Title: N-acetylneuraminate lyase (Npl) in Mus musculus

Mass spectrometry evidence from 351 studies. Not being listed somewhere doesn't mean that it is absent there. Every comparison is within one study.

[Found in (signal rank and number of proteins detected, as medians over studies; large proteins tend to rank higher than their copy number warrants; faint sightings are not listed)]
• lens fiber cells | #85 of 2300 (1 study)
• lens | #120 of 3100 (2 studies, 91 to 150)
• back skin | #200 of 3600 (1 study)
• liver endothelial cells | #220 of 4100 (1 study)
• forepaw | #210 of 3500 (1 study)
• liver sinusoidal endothelial cells | #340 of 6500 (1 study)
• cultured microglia | #360 of 7000 (1 study)
• microglia | #430 of 6000 (9 studies, middle half 360 to 530)
• ear dermis | #260 of 2000 (1 study)
• dorsal root ganglion macrophages | #290 of 1900 (1 study)
• kidney (Mus musculus with Mouse kidney parvovirus) | #420 of 2100 (1 study)
• kidney tubules | #740 of 6100 (2 studies, 650 to 820)
• splenic red pulp macrophages | #760 of 6400 (1 study)
• embryo | #740 of 5700 (1 study)
• blastocyst | #690 of 4300 (4 studies, 640 to 1500)
• skin | #540 of 2600 (4 studies, 330 to 940)
• glomeruli | #1000 of 9700 (1 study)
• back skin dermis | #470 of 1900 (1 study)
• testis | #770 of 5200 (9 studies, middle half 620 to 910)
• inhibitory forebrain neurons | #660 of 3800 (1 study)
• blood basophils | #670 of 3700 (1 study)
• kidney | #770 of 4800 (28 studies, middle half 640 to 1100)
• mammary xenograft tumor (Homo sapiens with Mus musculus) | #1000 of 8100 (1 study)
• cortical thymic epithelial cells | #670 of 2900 (1 study)
• mini-oocytes | #970 of 6000 (1 study)
• kidney glomerulus | #1300 of 8800 (1 study)
• cortex | #1100 of 6700 (1 study)
• bone marrow | #1200 of 7600 (2 studies, 760 to 1600)
• cortical GFP-negative cells | #860 of 3900 (2 studies, 470 to 1300)
• gonadal white adipocytes | #1300 of 7600 (1 study)
• hematopoietic stem cells | #1100 of 5100 (2 studies, 840 to 1300)
• glomerulus | #1000 of 4200 (5 studies, 710 to 2400)
• N9 microglia | #1300 of 6300 (1 study)
• kidney cortex | #680 of 1700 (2 studies, 550 to 810)
• spleen | #1400 of 7000 (10 studies, middle half 840 to 1600)
• thymus | #1500 of 7900 (2 studies, 1300 to 1600)
• mast cells | #1400 of 6600 (1 study)
• peritoneal mast cells | #1100 of 4700 (1 study)
• podocytes | #1000 of 3500 (1 study)
• gonadal adipose tissue | #1400 of 6400 (1 study)
• blood plasma | #650 of 1400 (3 studies, 480 to 790)
• morula | #850 of 2400 (4 studies, 690 to 1400)
• neuroblastoma tumor | #1600 of 8200 (2 studies, 1200 to 1900)
• subcutaneous white adipose tissue | #1400 of 6100 (3 studies, 1000 to 1700)
• neural progenitor cells | #1200 of 4600 (2 studies, 1100 to 1300)
• colon (Mus musculus with Citrobacter rodentium) | #1200 of 4700 (1 study)
• visceral adipose tissue | #1500 of 6300 (2 studies, 840 to 2100)
• preosteoclasts | #1400 of 5600 (1 study)
• neural retina | #1600 of 6200 (2 studies, 1400 to 1700)
• subcutaneous adipose tissue | #1600 of 6200 (2 studies, 920 to 2200)
• forebrain | #1700 of 7600 (1 study)
• preMegE bone marrow progenitors | #1300 of 4200 (1 study)
• pancreatic epithelial cells | #1500 of 5400 (1 study)
• intestine | #1600 of 6000 (4 studies, 160 to 2000)
• immortalized macrophages | #1600 of 4900 (1 study)
• gastruloids | #1600 of 5000 (1 study)
• hepatocellular carcinoma tumor | #760 of 1100 (1 study)
• forearm bone | #1900 of 6400 (1 study)
• pelvis | #1800 of 6100 (1 study)
• small intestine | #1800 of 6000 (2 studies, 1300 to 2300)
• cortical cultures | #1600 of 4200 (1 study)
• 8-cell embryo | #1500 of 3900 (2 studies, 1100 to 1900)
• ileum | #1900 of 6100 (1 study)
• femur | #1900 of 6200 (1 study)
• blood progenitor cells | #2200 of 8300 (1 study)
• CGR8 cells | #1900 of 6000 (1 study)
• retina | #1400 of 3100 (15 studies, middle half 1200 to 1700)
• spermatogonia | #2000 of 5900 (2 studies, 1000 to 3000)
• nucleus accumbens | #2000 of 5400 (1 study)
• epididymal white adipose tissue | #2100 of 5500 (4 studies, 950 to 2800)
• synovial fluid | #1200 of 2000 (1 study)
• cortical cultures (Mus musculus with Human alphaherpesvirus 1) | #1800 of 4100 (1 study)
• cortical astrocytes | #2300 of 6500 (1 study)
• peripheral nerve | #1600 of 2900 (1 study)
• astrocytes | #2400 of 6800 (2 studies, 1400 to 3400)
• bone marrow-derived macrophages | #2300 of 6300 (6 studies, 2000 to 2900)
• diaphragm | #2300 of 6100 (1 study)
• midbrain | #2100 of 5100 (1 study)
• stomach | #2700 of 7700 (3 studies, 2100 to 4400)
• rectus femoris muscle | #1600 of 2700 (1 study)
• peritoneal macrophages | #2700 of 6800 (1 study)
• large intestine | #2800 of 7300 (1 study)
• bone marrow-derived dendritic cells | #1600 of 2600 (1 study)
• colon | #2000 of 3900 (7 studies, 1400 to 4400)
• lung fibroblasts | #2700 of 7100 (1 study)
• sperm | #2200 of 4600 (2 studies, 1600 to 2800)
• lung neutrophils | #2100 of 4200 (1 study)
• embryonic stem cells | #2300 of 5000 (22 studies, middle half 1600 to 3000)
• brainstem | #2300 of 5000 (2 studies, 1900 to 2800)
• pluripotent stem cells | #2800 of 7000 (1 study)
• spinal cord macrophages | #3000 of 8400 (1 study)
• ovary | #2800 of 6900 (2 studies, 2700 to 2900)
• bone marrow-derived dendritic cells (Mus musculus with Murine coronavirus) | #1700 of 2600 (1 study)
• jejunum | #2300 of 4500 (4 studies, 660 to 2600)
• preCFU-E bone marrow progenitors | #2300 of 4400 (1 study)
• calvaria | #2300 of 4600 (1 study)
• cortico-hippocampal neurons | #2100 of 3800 (1 study)
• fetal liver HSPCs | #2100 of 3800 (1 study)
• 4-cell embryo | #2100 of 3600 (2 studies, 1300 to 2800)
• cerebrospinal fluid | #1800 of 2800 (1 study)
• Hoxb8-FL cells | #1800 of 2600 (1 study)
• adipose tissue | #2800 of 6500 (1 study)
• alveolar macrophages | #2200 of 4000 (1 study)
• spinal cord neural stem cells | #2600 of 5400 (1 study)
• immortalized bone marrow-derived macrophages | #2300 of 4400 (1 study)
• embryo head | #3000 of 7400 (1 study)
• sciatic nerve | #2600 of 5500 (6 studies, 1600 to 3300)
• thalamus | #3400 of 8800 (1 study)
• striatum | #2800 of 6100 (6 studies, 1900 to 3400)
• RAW264.7 cells (Mus musculus with Streptococcus suis) | #1900 of 2800 (1 study)
• cerebellum | #2900 of 6300 (6 studies, 2300 to 3600)
• cerebral cortex | #3000 of 6600 (7 studies, 1700 to 4200)
• liver | #2800 of 5700 (50 studies, middle half 2300 to 3500)
• paw skin | #3100 of 6900 (2 studies, 2700 to 3500)
• bone marrow neutrophils | #2300 of 3800 (2 studies, 2100 to 2600)
• AML cells | #2800 of 5600 (1 study)
• hippocampus | #3000 of 6300 (16 studies, middle half 2400 to 4000)
• Ba/F3 cells | #2900 of 5700 (1 study)
• distal colon | #3000 of 6000 (1 study)
• head | #3000 of 5800 (1 study)
• brown adipose tissue | #3200 of 6600 (2 studies, 2200 to 4200)
• brain | #3100 of 6300 (22 studies, middle half 2600 to 3500)
• bone marrow monocytes | #2600 of 4200 (1 study)
• skeletal muscle | #3000 of 5600 (4 studies, 1600 to 3400)
• proximal colon | #3100 of 5900 (1 study)
• gastrocnemius muscle | #2600 of 4100 (3 studies, 1600 to 3200)
• RAW264.7 cells | #3000 of 5300 (3 studies, 2600 to 4100)
• heart | #2900 of 4800 (5 studies, 1900 to 4300)
• spinal cord stem cell cultures | #3000 of 4900 (1 study)
• peritoneal exudate cells | #3000 of 4700 (1 study)
• prefrontal cortex | #3400 of 6200 (3 studies, 2300 to 4400)
• quadriceps muscle | #2900 of 4200 (2 studies, 2000 to 3700)
• lung | #3600 of 6600 (10 studies, middle half 2400 to 4100)
• hypothalamus | #3700 of 6700 (4 studies, 2800 to 4500)
• lung tumor | #3000 of 4400 (1 study)
• blood myeloid cells | #3500 of 6000 (1 study)
• neural stem cells | #3700 of 6500 (2 studies, 2700 to 4600)
• neocortex | #3300 of 5100 (1 study)
• brain endothelial cells | #4000 of 7200 (1 study)
• round spermatids | #3700 of 6100 (2 studies, 2500 to 4800)
• spermatocytes | #4300 of 7000 (1 study)
• T cells | #4200 of 6100 (1 study)
• dorsal root ganglion | #5000 of 7900 (3 studies, 2500 to 5300)
• somites | #4900 of 7500 (1 study)
• primary neurons | #5600 of 9200 (1 study)
• thoracic aorta | #5500 of 7900 (1 study)

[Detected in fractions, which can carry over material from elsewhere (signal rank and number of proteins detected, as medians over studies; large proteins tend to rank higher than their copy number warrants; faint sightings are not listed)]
• blood serum, depleted of abundant proteins | #280 of 1700 (2 studies, 150 to 420)
• dental epithelium, cytoplasm | #230 of 790 (1 study)
• gonadal white adipocytes, culture medium | #840 of 6900 (1 study)
• dental epithelium, nucleus | #490 of 2000 (1 study)
• bone marrow, cytoplasm | #970 of 7300 (1 study)
• cortical cultures, culture medium (Mus musculus with Human alphaherpesvirus 1) | #690 of 2600 (1 study)
• gastrocnemius muscle, soluble fraction | #980 of 4300 (1 study)
• brain microvessels, microvascular fragments | #1700 of 9100 (1 study)
• embryonic stem cells, nucleus | #1200 of 4200 (1 study)
• bone marrow, membranes | #2300 of 8900 (1 study)

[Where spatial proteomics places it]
• cytosol | E14TG2a cells
• cytoplasm | liver

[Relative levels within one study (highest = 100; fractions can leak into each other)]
• kidney 100, spleen 5, thymus 2
• blastocyst 100, morula 96, 8-cell embryo 59, 4-cell embryo 31, down to late 1-cell embryo 5
• cultured microglia 100, microglia 77
• kidney 100, liver 33, brain 29
• spleen 100, bone marrow 85, subcutaneous white adipose tissue 76, kidney 64, down to heart 15
• paw skin 100, sciatic nerve 82, dorsal spinal cord 50, dorsal root ganglion 39
• fractions of neural stem cells: cytosol 100, whole 50, nucleus 9

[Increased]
• mouse oocytes and preimplantation embryos; 8-cell embryo vs 4-cell embryo: 1.9-fold (n=3)
• amniotic fluid of mouse fetuses; day 15 vs day 13: 3.3-fold (n=3)
• aorta arch of adult male Ldlr-/- mice; high-fat diet vs normal chow diet: 8-fold (n=5)
• blastocysts from C57BL/6J female x PWK/PhJ male mice, cultured in vitro from 8-cell embryos vs full-grown oocytes of C57BL/6J female mice; blastocyst vs full-grown oocyte: quantified only in Blastocyst (n=2)
• single pre-implantation mouse embryos; mTOR inhibitor (2 days) vs normal E4.5: 2.3-fold (n=5)
• single pre-implantation mouse embryos; mTOR inhibitor (5 days) vs normal E4.5: 4.4-fold (n=4)
• FACS-sorted blood progenitor cells from mice; GATA-2 -77 enhancer mutant vs wild type: 1.5-fold (n=3)
• interscapular brown adipose tissue of mice; high-fat diet vs normal chow diet: 1.6-fold (n=4)
• colon of adult C57BL/6 mice; DSS-induced colitis vs healthy control: 2.6-fold (n=2)
• corpus callosum of mice; lysolecithin lesion at 7 dpi vs no injection: 7.9-fold (n=4)
• corpus callosum of mice; lysolecithin lesion at 14 dpi vs no injection: 6.1-fold (n=5)
• distal colon of mice; treated vs untreated: 2.3-fold (n=8)
• mouse E14Tg2a embryonic stem cells; 2iL to serum/LIF for 3 days vs 2iL: 1.9-fold (n=3)
• mouse E14Tg2a embryonic stem cells; 2iL to serum/LIF for 7 days vs 2iL: 3.2-fold (n=3)
• mouse E14Tg2a embryonic stem cells; CHIR99021 only (PD0325901 withdrawn) for 3 days vs 2iL: 2-fold (n=3)
• mouse CCE embryonic stem cells; Lsd1 knockout vs wild type: 1.5-fold (n=4)
• epididymal visceral white adipose tissue of mice; 8 weeks high-fat diet vs 8 weeks regular chow: 16-fold (n=5)
• epididymal visceral white adipose tissue of mice; 4 weeks high-fat diet then 4 weeks chow vs 8 weeks regular chow: 8.7-fold (n=5)
• left ventricle of male C57BL/6J mice; old (20 months) vs young (3 months): 2-fold (n=5)
• whole lenses of postnatal day 1 C57BL/6J mice vs whole lenses of embryonic day 15.5 C57BL/6J mice; postnatal day 1 vs embryonic day 15.5, wild type: 1.5-fold (n=3)
• livers of adult female mice after 24 h fasting; hepatocyte Tsc1 knockout with RagA GTP vs wild type: 1.3-fold (n=4)
• liver of adult male CD2F1 mice; C26 tumour-bearing cachexia vs PBS control, both vehicle-treated: 1.7-fold (n=4)
• lung tissue of mice; bleomycin-induced fibrosis at day 28 vs healthy day 0: 1.6-fold (n=4)
• lung of adult C57BL/6J mice; bleomycin (21 days) vs PBS, in wild type: 1.6-fold (n=3)
• mouse macrophages in culture; Neisseria OMVs (50 µg/mL, 24 h) vs PBS: 1.5-fold (n=3)
• mouse oocytes and pre-implantation embryos, zona pellucida removed; morula vs 8-cell embryo: 3.3-fold (n=2)
• mouse oocytes and preimplantation embryos; morula vs 8-cell embryo: 1.6-fold (n=3)
• pancreas of mice; cerulein-induced acute pancreatitis vs sham: 1.7-fold (n=6)
• proximal colon of mice; treated vs untreated: 2.9-fold (n=8)
• right ventricle of male C57BL/6J mice; old (20 months) vs young (3 months): 1.7-fold (n=5)
• right ventricle of adult mice; high-fat diet, L-NAME and chronic hypoxia vs standard chow diet: 2-fold (n=4)
• right ventricle of adult mice; chronic hypoxia vs standard chow diet (normoxia): 1.7-fold (n=4)
• right ventricle of adult mice; chronic hypoxia added to high-fat diet and L-NAME vs high-fat diet and L-NAME alone: 2-fold (n=5)
• sciatic nerve of 12-week-old male mice; spared nerve injury vs sham surgery, 7 days after: 1.6-fold (n=6)
• sciatic nerve of 4-week-old male mice; spared nerve injury vs sham surgery, 7 days after: 1.6-fold (n=6)
• testis of 11-month-old male mice; human aromatase overexpression (AROM+) vs wild type: 1.9-fold (n=3)
• testis of six-week-old male C57 mice; NHWD870 (4 mg/kg, 3 weeks) vs untreated: 1.4-fold (n=3)
• ventricular septum of male C57BL/6J mice; old (20 months) vs young (3 months): 1.9-fold (n=5)

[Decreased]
• single pre-implantation mouse embryos; CPT1 inhibitor vs none, both under mTOR inhibitor for 5 days: 2-fold (n=4)
• blood plasma of haptoglobin-knockout mice; 5 days after Trypanosoma brucei brucei infection vs before infection, in haptoglobin-knockout mice: 2.2-fold (n=4)
• cerebrospinal fluid of 3-month-old C57BL/6J mice; pexidartinib (PLX3397) microglia depletion vs untreated control: 1.6-fold (n=9)
• mouse embryonic stem cells (E14TG2a) differentiated towards epiblast-like cells; 24 h of epiblast-like cell induction vs untreated: 1.9-fold (n=4)
• mouse embryonic stem cells (E14TG2a) differentiated towards epiblast-like cells; 48 h of epiblast-like cell induction vs untreated: 2.6-fold (n=4)
• mouse embryonic stem cells (E14TG2a) differentiated towards epiblast-like cells; 72 h of epiblast-like cell induction vs untreated: 3-fold (n=4)
• mouse E14Tg2a embryonic stem cells; serum/LIF steady state vs 2iL ground state: 1.6-fold (n=3)
• 46C mouse embryonic stem cells; 2i + LIF medium vs serum + LIF medium: 1.9-fold (n=2)
• mouse CCE embryonic stem cells; wild-type LSD1 rescue vs Lsd1 knockout: 1.6-fold (n=4)
• mouse CCE embryonic stem cells; catalytic-mutant LSD1 (A540E/K662A) rescue vs Lsd1 knockout: 1.4-fold (n=4)
• ZFP143-FKBP knock-in E14 mouse embryonic stem cells; dTAG-V1 (24 h) vs DMSO: 1.8-fold (n=4)
• epiblast-like cells differentiated for 48 h from mouse J1 embryonic stem cells vs naive mouse J1 embryonic stem cells cultured in 2i/LIF; epiblast-like cells (48 h differentiation) vs naive embryonic stem cells, both wild type: 2.3-fold (n=3)
• mouse embryonic stem cell-derived gastruloids; 48 h vs 0 h: 3.7-fold (n=3)
• mouse embryonic stem cell-derived gastruloids; 72 h vs 0 h: 4.3-fold (n=3)
• mouse embryonic stem cell-derived gastruloids; 96 h vs 0 h: 4.7-fold (n=3)
• mouse embryonic stem cell-derived gastruloids; 120 h vs 0 h: 3.3-fold (n=3)
• immortalized adult-derived mouse microglial (IMG) cells; Kdm5b knockout pool vs wild type: 3-fold (n=3)
• immortalized bone-marrow-derived macrophages from mice; transfected Kdo2-lipid A (1 ng/mL, 24 h) vs untreated: 2.4-fold (n=3)
• immortalized bone-marrow-derived macrophages from mice; Pam3CSK4 priming then transfected Kdo2-lipid A vs untreated: 2.3-fold (n=3)
• inguinal white adipose tissue of adult male C57BL/6J mice; high-fat diet-induced obesity vs chow-fed control: 2.5-fold (n=5)
• intestinal epithelial cells isolated from the colon of mice; wild-type Citrobacter rodentium infection vs uninfected: 2.6-fold (n=2)
• liver of C57BL/6J mice; 4 weeks vs 1 week of age: 1.9-fold (n=10)
• paw skin (dermis and epidermis) of C57BL/6J mice; 14-week-old vs 4-week-old females: 2.9-fold (n=4)

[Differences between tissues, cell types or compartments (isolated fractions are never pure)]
• Mus musculus; GFP-positive interneurons vs GFP-negative cells, both sham: 10-fold lower (n=6)
• Mus musculus; cTECs vs mTECs: 1.5-fold higher (n=3)
• Mus musculus; kidney vs brain: 3.4-fold higher (n=2)
• Mus musculus nuclear extract; kidney vs liver, ZT4: 7.2-fold higher (n=3)
• Mus musculus nuclear extract; kidney vs liver, ZT7: quantified only in Kidney ZT7 (n=3)
• Mus musculus nuclear extract; kidney vs liver, ZT10: 6.9-fold higher (n=3)
• Mus musculus; abscess vs cortex, 4 days post infection: quantified only in Cortex 4 dpi (n=3)
• Mus musculus; lung vs kidney: quantified only in kidney (n=3)
• mouse neural stem cells; nucleus vs whole cell input: 5.3-fold lower (n=4)
• mouse neural stem cells; nucleus vs cytosol: 11-fold lower (n=4)
• Mus musculus; sorted mast cells vs total peritoneal exudate cells: 10-fold higher (n=6)
• Mus musculus; pDC vs cDC1: 2.5-fold higher (n=4)
• Mus musculus; pDC vs cDC2: 3.6-fold lower (n=4)
• Mus musculus; preCFU-E vs preMegE, both wild type: 2.7-fold lower (n=3)
• Mus musculus; outer nuclear layer vs photoreceptor segments, in control mice: 2-fold lower (n=6)